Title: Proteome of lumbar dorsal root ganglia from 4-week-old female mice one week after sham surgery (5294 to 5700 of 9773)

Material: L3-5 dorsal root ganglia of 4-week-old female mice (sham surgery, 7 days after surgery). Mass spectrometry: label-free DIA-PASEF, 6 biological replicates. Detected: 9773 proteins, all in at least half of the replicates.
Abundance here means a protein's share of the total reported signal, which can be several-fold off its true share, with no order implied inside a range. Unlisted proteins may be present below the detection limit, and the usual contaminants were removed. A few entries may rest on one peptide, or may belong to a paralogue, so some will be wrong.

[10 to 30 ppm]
- Abca7 (ATP-binding cassette sub-family A member 7)
- Abcd2 (ATP-binding cassette sub-family D member 2)
- Ache (Acetylcholinesterase)
- Acot6 (Acyl-coenzyme A thioesterase 6)
- Acvr1 (Activin receptor type-1)
- Ada (Adenosine deaminase)
- Adam9 (Disintegrin and metalloproteinase domain-containing protein 9)
- Adarb1 (Double-stranded RNA-specific editase 1)
- Adi1 (Acireductone dioxygenase)
- Adss1 (Adenylosuccinate synthetase isozyme 1)
- Aftph (Aftiphilin)
- Aldh1a7 (Aldehyde dehydrogenase, cytosolic 1)
- Amy1/Amy2a5 (Alpha-amylase 1)
- Amz2 (Archaemetzincin-2)
- Ankib1 (Ankyrin repeat and IBR domain-containing protein 1)
- Ankle2 (Ankyrin repeat and LEM domain-containing protein 2)
- Ankrd44 (Serine/threonine-protein phosphatase 6 regulatory ankyrin repeat subunit B)
- Ankrd49 (Ankyrin repeat domain-containing protein 49)
- Ano8 (Anoctamin-8)
- Ap5b1 (AP-5 complex subunit beta-1)
- Arf2 (ADP-ribosylation factor 2)
- Arhgap24 (Rho GTPase-activating protein 24)
- Arhgef2 (Rho guanine nucleotide exchange factor 2)
- Armt1 (Damage-control phosphatase ARMT1)
- Asah2 (Neutral ceramidase)
- Atg13 (Autophagy-related protein 13)
- Atp6v0a2 (V-type proton ATPase 116 kDa subunit a 2)
- Atrn (Attractin)
- Axl (Tyrosine-protein kinase receptor UFO)
- Bahcc1 (BAH and coiled-coil domain-containing protein 1)
- Bbs2 (BBSome complex member BBS2)
- Bbs7 (BBSome complex member BBS7)
- Bcan (Brevican core protein)
- Bcar3 (Breast cancer anti-estrogen resistance protein 3 homolog)
- Bckdk (Branched-chain alpha-ketoacid dehydrogenase kinase)
- Bltp1 (Bridge-like lipid transfer protein family member 1)
- Bltp2 (Bridge-like lipid transfer protein family member 2)
- Bnip2 (BCL2/adenovirus E1B 19 kDa protein-interacting protein 2)
- Bod1l (Biorientation of chromosomes in cell division protein 1-like 1)
- Brf1 (Transcription factor IIIB 90 kDa subunit)
- Brk1 (Protein BRICK1)
- Bst2 (Bone marrow stromal antigen 2)
- C1galt1 (Glycoprotein-N-acetylgalactosamine 3-beta-galactosyltransferase 1)
- Cacna2d3 (Voltage-dependent calcium channel subunit alpha-2/delta-3)
- Camp (Cathelicidin antimicrobial peptide)
- Cant1 (Soluble calcium-activated nucleotidase 1)
- Casp8 (Caspase-8)
- Ccdc186 (Coiled-coil domain-containing protein 186)
- Ccdc50 (Coiled-coil domain-containing protein 50)
- Cd109 (CD109 antigen)
- Cd68 (Macrosialin)
- Cd99 (CD99 antigen)
- Cdc73 (Parafibromin)
- Cdk11b (Cyclin-dependent kinase 11B)
- Cdkn2d (Cyclin-dependent kinase 4 inhibitor D)
- Celf4 (CUGBP Elav-like family member 4)
- Celsr2 (Cadherin EGF LAG seven-pass G-type receptor 2)
- Cep131 (Centrosomal protein of 131 kDa)
- Chchd1 (Small ribosomal subunit protein mS37)
- Chchd4 (Mitochondrial intermembrane space import and assembly protein 40)
- Chrnb2 (Neuronal acetylcholine receptor subunit beta-2)
- Cit (Citron Rho-interacting kinase)
- Clcn2 (Chloride channel protein 2)
- Clcn3 (H(+)/Cl(-) exchange transporter 3)
- Clcn4 (H(+)/Cl(-) exchange transporter 4)
- Clvs1/Clvs2 (Clavesin-1)
- Cmc2 (COX assembly mitochondrial protein 2 homolog)
- Cnot11 (CCR4-NOT transcription complex subunit 11)
- Cnot2 (CCR4-NOT transcription complex subunit 2)
- Cnot4 (CCR4-NOT transcription complex subunit 4)
- Col16a1 (Collagen alpha-1(XVI) chain)
- Cpeb3 (Cytoplasmic polyadenylation element-binding protein 3)
- Cpeb4 (Cytoplasmic polyadenylation element-binding protein 4)
- Cracd (Capping protein-inhibiting regulator of actin dynamics)
- Crppa (D-ribitol-5-phosphate cytidylyltransferase)
- Cstf2/Cstf2t (Cleavage stimulation factor subunit 2)
- Ctc1 (CST complex subunit CTC1)
- Ctsf (Cathepsin F)
- Ctss (Cathepsin S)
- Cxadr (Coxsackievirus and adenovirus receptor homolog)
- Cyp2j5/Cyp2j6 (Cytochrome P450 2J5)
- Cyth3 (Cytohesin-3)
- D3Ertd751e (UPF0462 protein C4orf33 homolog)
- Dapk3 (Death-associated protein kinase 3)
- Dcaf1 (DDB1- and CUL4-associated factor 1)
- Dda1 (DET1- and DDB1-associated protein 1)
- Ddhd2 (Triacylglycerol hydrolase DDHD2)
- Def6 (Differentially expressed in FDCP 6)
- Dennd1a (DENN domain-containing protein 1A)
- Derl1 (Derlin-1)
- Dhfr (Dihydrofolate reductase)
- Dhrs13 (Dehydrogenase/reductase SDR family member 13)
- Diaph1 (Protein diaphanous homolog 1)
- Dipk1b (Divergent protein kinase domain 1B)
- Dis3 (Exosome complex exonuclease RRP44)
- Disp3 (Protein dispatched homolog 3)
- Dnmt1 (DNA (cytosine-5)-methyltransferase 1)
- Dtd2 (D-aminoacyl-tRNA deacylase 2)
- Dtx3 (Probable E3 ubiquitin-protein ligase DTX3)
- Dync2h1 (Cytoplasmic dynein 2 heavy chain 1)
- Ecm1 (Extracellular matrix protein 1)
- Edc3 (Enhancer of mRNA-decapping protein 3)
- Egfl8 (Epidermal growth factor-like protein 8)
- Elp5 (Elongator complex protein 5)
- Eml3 (Echinoderm microtubule-associated protein-like 3)
- Enox1/Enox2 (Ecto-NOX disulfide-thiol exchanger 1)
- Ensa (Alpha-endosulfine)
- Epb41l5 (Band 4.1-like protein 5)
- Epn3 (Epsin-3)
- Eral1 (GTPase Era, mitochondrial)
- Erbb3 (Receptor tyrosine-protein kinase erbB-3)
- Ercc2 (General transcription and DNA repair factor IIH helicase subunit XPD)
- Evi5 (Ecotropic viral integration site 5 protein)
- F8a1 (40-kDa huntingtin-associated protein)
- Fadd (FAS-associated death domain protein)
- Fam219a (Protein FAM219A)
- Fam50a (Protein FAM50A)
- Fbxl2 (F-box/LRR-repeat protein 2)
- Fbxo11 (F-box only protein 11)
- Fmnl3 (Formin-like protein 3)
- Frmpd4 (FERM and PDZ domain-containing protein 4)
- Fuca2 (Plasma alpha-L-fucosidase)
- Fv1 (Friend virus susceptibility protein 1)
- G6pc3 (Glucose-6-phosphatase 3)
- Galnt13 (Polypeptide N-acetylgalactosaminyltransferase 13)
- Ganc (Neutral alpha-glucosidase C)
- Garnl3 (GTPase-activating Rap/Ran-GAP domain-like protein 3)
- Gatad2a (Transcriptional repressor p66 alpha)
- Gbp6 (Guanylate-binding protein 6)
- Gcnt2 (N-acetyllactosaminide beta-1,6-N-acetylglucosaminyl-transferase)
- Gdap2 (Ganglioside-induced differentiation-associated protein 2)
- Gfod1 (Glucose-fructose oxidoreductase domain-containing protein 1)
- Gfra3 (GDNF family receptor alpha-3)
- Ggcx (Vitamin K-dependent gamma-carboxylase)
- Gid8 (Glucose-induced degradation protein 8 homolog)
- Gkap1 (G kinase-anchoring protein 1)
- Glt8d1 (Glycosyltransferase 8 domain-containing protein 1)
- Golph3l (Golgi phosphoprotein 3-like)
- Gpsm1 (G-protein-signaling modulator 1)
- Gpsm2 (G-protein-signaling modulator 2)
- Grb10 (Growth factor receptor-bound protein 10)
- Grcc10 (Protein C10)
- Grk4/Grk5/Grk6 (G protein-coupled receptor kinase 4)
- Gsdme (Gasdermin-E)
- Gtf3c2 (General transcription factor 3C polypeptide 2)
- Gucy1b1 (Guanylate cyclase soluble subunit beta-1)
- Gypc (Glycophorin-C)
- Haghl (Hydroxyacylglutathione hydrolase-like protein)
- Hopx (Homeodomain-only protein)
- Hpf1 (Histone PARylation factor 1)
- Ica1 (Islet cell autoantigen 1)
- Ier3ip1 (Immediate early response 3-interacting protein 1)
- Igf2bp3 (Insulin-like growth factor 2 mRNA-binding protein 3)
- Inmt (Indolethylamine N-methyltransferase)
- Inpp5j (Phosphatidylinositol 4,5-bisphosphate 5-phosphatase A)
- Inpp5k (Inositol polyphosphate 5-phosphatase K)
- Insc (Protein inscuteable homolog)
- Itgb5 (Integrin beta-5)
- Jmy (Junction-mediating and -regulatory protein)
- Jpt1 (Jupiter microtubule associated homolog 1)
- Kalrn/Trio (Kalirin)
- Kcna6 (Potassium voltage-gated channel subfamily A member 6)
- Keap1 (Kelch-like ECH-associated protein 1)
- Khdc1a/Khdc1c (KH homology domain-containing protein 1A)
- Klhl11 (Kelch-like protein 11)
- Klhl7 (Kelch-like protein 7)
- Klkb1 (Plasma kallikrein)
- Lbh (Protein LBH)
- Ldb1 (LIM domain-binding protein 1)
- Ldhd (Probable D-lactate dehydrogenase, mitochondrial)
- Leng8 (Leukocyte receptor cluster member 8 homolog)
- Leprotl1 (Leptin receptor overlapping transcript-like 1)
- Lgi1 (Leucine-rich glioma-inactivated protein 1)
- Lipe (Hormone-sensitive lipase)
- Lmbrd2 (G-protein coupled receptor-associated protein LMBRD2)
- Lox (Protein-lysine 6-oxidase)
- Lrba (Lipopolysaccharide-responsive and beige-like anchor protein)
- Lrch3 (DISP complex protein LRCH3)
- Lrrc40 (Leucine-rich repeat-containing protein 40)
- Lrrc8d (Volume-regulated anion channel subunit LRRC8D)
- Lsm14b (Protein LSM14 homolog B)
- Ltbp1 (Latent-transforming growth factor beta-binding protein 1)
- Lyar (Cell growth-regulating nucleolar protein)
- Manea (Glycoprotein endo-alpha-1,2-mannosidase)
- Map2k5 (Dual specificity mitogen-activated protein kinase kinase 5)
- Mapk8 (Mitogen-activated protein kinase 8)
- Mapkapk2 (MAP kinase-activated protein kinase 2)
- Mark4 (MAP/microtubule affinity-regulating kinase 4)
- Mars2 (Methionine--tRNA ligase, mitochondrial)
- Marveld1 (MARVEL domain-containing protein 1)
- Mbd3 (Methyl-CpG-binding domain protein 3)
- Mdk (Midkine)
- Megf8 (Multiple epidermal growth factor-like domains protein 8)
- Mettl13 (eEF1A lysine and N-terminal methyltransferase)
- Mettl16 (RNA N(6)-adenosine-methyltransferase METTL16)
- Mgp (Matrix Gla protein)
- Mgrn1/Rnf157 (E3 ubiquitin-protein ligase MGRN1)
- Mid2 (Probable E3 ubiquitin-protein ligase MID2)
- Mix23 (Protein MIX23)
- Mllt11 (Protein AF1q)
- Mmp20 (Matrix metalloproteinase-20)
- Mmrn2 (Multimerin-2)
- Mocs2
- Mpped1/Mpped2 (Metallophosphoesterase domain-containing protein 1)
- Mrfap1 (MORF4 family-associated protein 1)
- Mrpl20 (Large ribosomal subunit protein bL20m)
- Mrpl32 (Large ribosomal subunit protein bL32m)
- Mrpl33 (Large ribosomal subunit protein bL33m)
- Mrps10 (Small ribosomal subunit protein uS10m)
- Mtfp1 (Mitochondrial fission process protein 1)
- Mtss2 (Protein MTSS 2)
- Mtus1 (Microtubule-associated tumor suppressor 1 homolog)
- Myo10 (Unconventional myosin-X)
- Myorg (Myogenesis-regulating glycosidase)
- Naa40 (N-alpha-acetyltransferase 40)
- Nabp2 (SOSS complex subunit B1)
- Nadk2 (NAD kinase 2, mitochondrial)
- Nap1l5 (Nucleosome assembly protein 1-like 5)
- Naprt (Nicotinate phosphoribosyltransferase)
- Nbea (Neurobeachin)
- Ncoa2 (Nuclear receptor coactivator 2)
- Ndc1 (Nucleoporin NDC1)
- Ndst3/Ndst4 (Bifunctional heparan sulfate N-deacetylase/N-sulfotransferase 3)
- Ndufaf6 (NADH dehydrogenase (ubiquinone) complex I, assembly factor 6)
- Nfkb2 (Nuclear factor NF-kappa-B p100 subunit)
- Nhlrc3 (NHL repeat-containing protein 3)
- Nol9 (Polynucleotide 5'-hydroxyl-kinase NOL9)
- Nop2 (28S rRNA (cytosine-C(5))-methyltransferase)
- Npl (N-acetylneuraminate lyase)
- Nrip2 (Nuclear receptor-interacting protein 2)
- Nrp1 (Neuropilin-1)
- Nrp2 (Neuropilin-2)
- Nudt10/Nudt11 (Diphosphoinositol polyphosphate phosphohydrolase 3-alpha)
- Nudt19 (Acyl-coenzyme A diphosphatase NUDT19)
- Nup62 (Nuclear pore glycoprotein p62)
- Opa3 (Optic atrophy 3 protein homolog)
- Pak1ip1 (p21-activated protein kinase-interacting protein 1)
- Pak3 (Serine/threonine-protein kinase PAK 3)
- Palm3 (Paralemmin-3)
- Parp12 (Protein mono-ADP-ribosyltransferase PARP12)
- Pcid2 (PCI domain-containing protein 2)
- Pde11a (Dual 3',5'-cyclic-AMP and -GMP phosphodiesterase 11A)
- Pde4dip (Myomegalin)
- Pdlim1 (PDZ and LIM domain protein 1)
- Peak1 (Inactive tyrosine-protein kinase PEAK1)
- Pecam1 (Platelet endothelial cell adhesion molecule)
- Pf4 (Platelet factor 4)
- Phf2 (Lysine-specific demethylase PHF2)
- Phf6 (PHD finger protein 6)
- Phka1 (Phosphorylase b kinase regulatory subunit alpha, skeletal muscle isoform)
- Phldb2 (Pleckstrin homology-like domain family B member 2)
- Pi4kb (Phosphatidylinositol 4-kinase beta)
- Pias1/Pias2 (E3 SUMO-protein ligase PIAS1)
- Pih1d1 (PIH1 domain-containing protein 1)
- Pikfyve (1-phosphatidylinositol 3-phosphate 5-kinase)
- Pja2 (E3 ubiquitin-protein ligase Praja-2)
- Pkd2 (Polycystin-2)
- Pld2 (Phospholipase D2)
- Plekha2 (Pleckstrin homology domain-containing family A member 2)
- Plekhf1 (Pleckstrin homology domain-containing family F member 1)
- Plekhg5 (Pleckstrin homology domain-containing family G member 5)
- Plxna2 (Plexin-A2)
- Plxnb3 (Plexin-B3)
- Plxnc1 (Plexin-C1)
- Pno1 (RNA-binding protein PNO1)
- Poglut2 (Protein O-glucosyltransferase 2)
- Polr1c (DNA-directed RNA polymerases I and III subunit RPAC1)
- Polr2i (DNA-directed RNA polymerase II subunit RPB9)
- Pomk (Protein O-mannose kinase)
- Pomt2 (Protein O-mannosyl-transferase 2)
- Ppox (Protoporphyrinogen oxidase)
- Ppp1r13l (RelA-associated inhibitor)
- Ppp1r1a (Protein phosphatase 1 regulatory subunit 1A)
- Ppp1r8 (Nuclear inhibitor of protein phosphatase 1)
- Ppp4r1 (Serine/threonine-protein phosphatase 4 regulatory subunit 1)
- Ppp4r3a (Serine/threonine-protein phosphatase 4 regulatory subunit 3A)
- Ppwd1 (Peptidylprolyl isomerase domain and WD repeat-containing protein 1)
- Psd3 (PH and SEC7 domain-containing protein 3)
- Pter (N-acetyltaurine hydrolase)
- Ptpn9 (Tyrosine-protein phosphatase non-receptor type 9)
- Ptprs (Receptor-type tyrosine-protein phosphatase S)
- Pus1 (Pseudouridylate synthase 1 homolog)
- Qrsl1 (Glutamyl-tRNA(Gln) amidotransferase subunit A, mitochondrial)
- Rab3b/Rab3c (Ras-related protein Rab-3B)
- Rabggtb (Geranylgeranyl transferase type-2 subunit beta)
- Raf1 (RAF proto-oncogene serine/threonine-protein kinase)
- Rapgef2 (Rap guanine nucleotide exchange factor 2)
- Rarres2 (Retinoic acid receptor responder protein 2)
- Rasa4 (Ras GTPase-activating protein 4)
- Rassf2 (Ras association domain-containing protein 2)
- Rb1 (Retinoblastoma-associated protein)
- Rbm12b1/Rbm12b2 (RNA-binding protein 12B-A)
- Rbm4/Rbm4b (RNA-binding protein 4)
- Rbm5 (RNA-binding protein 5)
- Rbms2 (RNA-binding motif, single-stranded-interacting protein 2)
- Rbsn (Rabenosyn-5)
- Rcan1 (Calcipressin-1)
- Rcsd1 (CapZ-interacting protein)
- Rdh5 (Retinol dehydrogenase 5)
- Reep3 (Receptor expression-enhancing protein 3)
- Rfc1 (Replication factor C subunit 1)
- Rgs7bp (Regulator of G-protein signaling 7-binding protein)
- Rhbdf2 (Inactive rhomboid protein 2)
- Rhobtb3 (Rho-related BTB domain-containing protein 3)
- Rictor (Rapamycin-insensitive companion of mTOR)
- Rims3 (Regulating synaptic membrane exocytosis protein 3)
- Rnf123 (E3 ubiquitin-protein ligase RNF123)
- Rnf146 (E3 ubiquitin-protein ligase RNF146)
- Rnf25 (E3 ubiquitin-protein ligase RNF25)
- Rpf2 (Ribosome production factor 2 homolog)
- Rprd1a (Regulation of nuclear pre-mRNA domain-containing protein 1A)
- Rrp1 (Ribosomal RNA processing protein 1 homolog A)
- Rrp12 (RRP12-like protein)
- Rwdd4 (RWD domain-containing protein 4)
- Scai (Protein SCAI)
- Scn1b (Sodium channel regulatory subunit beta-1)
- Sdhaf2 (Succinate dehydrogenase assembly factor 2, mitochondrial)
- Selenos (Selenoprotein S)
- Septin1/Septin4/Septin5 (Septin-1)
- Setdb1 (Histone-lysine N-methyltransferase SETDB1)
- Sh2b1 (SH2B adapter protein 1)
- Siae (Sialate O-acetylesterase)
- Slc12a6 (Solute carrier family 12 member 6)
- Slc25a19 (Mitochondrial thiamine pyrophosphate carrier)
- Slc2a6 (Solute carrier family 2, facilitated glucose transporter member 6)
- Slc30a7 (Zinc transporter 7)
- Slc35f1 (Solute carrier family 35 member F1)
- Slc5a3 (Sodium/myo-inositol cotransporter)
- Slc6a13 (Sodium- and chloride-dependent GABA transporter 2)
- Slc6a15 (Sodium-dependent neutral amino acid transporter B(0)AT2)
- Smarcal1 (SWI/SNF-related matrix-associated actin-dependent regulator of chromatin subfamily A-like protein 1)
- Smim8 (Small integral membrane protein 8)
- Snapin (SNARE-associated protein Snapin)
- Srbd1 (S1 RNA-binding domain-containing protein 1)
- Srek1 (Splicing regulatory glutamine/lysine-rich protein 1)
- St6galnac1 (Alpha-N-acetylgalactosaminide alpha-2,6-sialyltransferase 1)
- Stac (SH3 and cysteine-rich domain-containing protein)
- Stim2 (Stromal interaction molecule 2)
- Stk19
- Stn1 (CST complex subunit STN1)
- Strip1 (Striatin-interacting protein 1)
- Sumf1 (Formylglycine-generating enzyme)
- Surf6 (Surfeit locus protein 6)
- Sv2b (Synaptic vesicle glycoprotein 2B)
- Syap1 (Synapse-associated protein 1)
- Taok2 (Serine/threonine-protein kinase TAO2)
- Tbc1d24 (TBC1 domain family member 24)
- Tbc1d2b (TBC1 domain family member 2B)
- Tbc1d4 (TBC1 domain family member 4)
- Tfcp2 (Alpha-globin transcription factor CP2)
- Tgfb1i1 (Transforming growth factor beta-1-induced transcript 1 protein)
- Thbs4 (Thrombospondin-4)
- Thsd7a (Thrombospondin type-1 domain-containing protein 7A)
- Timm17b (Mitochondrial import inner membrane translocase subunit Tim17-B)
- Timm22 (Mitochondrial import inner membrane translocase subunit Tim22)
- Tlr3 (Toll-like receptor 3)
- Tmed8 (Protein TMED8)
- Tmem104 (Transmembrane protein 104)
- Tmem119 (Transmembrane protein 119)
- Tmem123 (Porimin)
- Tmem129 (E3 ubiquitin-protein ligase TM129)
- Tmem177 (Transmembrane protein 177)
- Tmem45b (Transmembrane protein 45B)
- Tmtc4 (Protein O-mannosyl-transferase TMTC4)
- Tnip1 (TNFAIP3-interacting protein 1)
- Tomm40l (Mitochondrial import receptor subunit TOM40B)
- Tor2a
- Tox/Tox4 (Thymocyte selection-associated high mobility group box protein TOX)
- Trak1 (Trafficking kinesin-binding protein 1)
- Trex1 (Three-prime repair exonuclease 1)
- Trim13 (E3 ubiquitin-protein ligase TRIM13)
- Trim16 (Tripartite motif-containing protein 16)
- Trim24 (Transcription intermediary factor 1-alpha)
- Trmt1 (tRNA (guanine(26)-N(2))-dimethyltransferase)
- Trmt1l (tRNA (guanine(27)-N(2))-dimethyltransferase)
- Trp53i11 (Tumor protein p53-inducible protein 11)
- Tsc1 (Hamartin)
- Tspan14 (Tetraspanin-14)
- Tsr1 (Pre-rRNA-processing protein TSR1 homolog)
- Ttbk2 (Tau-tubulin kinase 2)
- Ttc21b (Tetratricopeptide repeat protein 21B)
- Ttc27 (Tetratricopeptide repeat protein 27)
- Ttc39b (Tetratricopeptide repeat protein 39B)
- Ttc4 (Tetratricopeptide repeat protein 4)
- Txndc15 (Thioredoxin domain-containing protein 15)
- Ube2d3 (Ubiquitin-conjugating enzyme E2 D3)
- Ube2f (NEDD8-conjugating enzyme UBE2F)
- Ube2q1 (Ubiquitin-conjugating enzyme E2 Q1)
- Ubp1 (Upstream-binding protein 1)
- Ugcg (Ceramide glucosyltransferase)
- Usp12/Usp46 (Ubiquitin carboxyl-terminal hydrolase 12)
- Utp6 (U3 small nucleolar RNA-associated protein 6 homolog)
- Uxs1 (UDP-glucuronic acid decarboxylase 1)
- Vcam1 (Vascular cell adhesion protein 1)
- Vps72 (Vacuolar protein sorting-associated protein 72 homolog)
- Vstm2l (V-set and transmembrane domain-containing protein 2-like protein)
- Wdr24 (GATOR2 complex protein WDR24)
- Wdr45 (WD repeat domain phosphoinositide-interacting protein 4)
- Wdr45b (WD repeat domain phosphoinositide-interacting protein 3)
- Wipi1 (WD repeat domain phosphoinositide-interacting protein 1)
- Xdh (Xanthine dehydrogenase/oxidase)
- Yipf6 (Protein YIPF6)
- Zbtb20 (Zinc finger and BTB domain-containing protein 20)
- Zc3h18 (Zinc finger CCCH domain-containing protein 18)
- Zc3hav1 (Zinc finger CCCH-type antiviral protein 1)
- Zftraf1 (Zinc finger TRAF-type-containing protein 1)
- Znf622 (Cytoplasmic 60S subunit biogenesis factor ZNF622)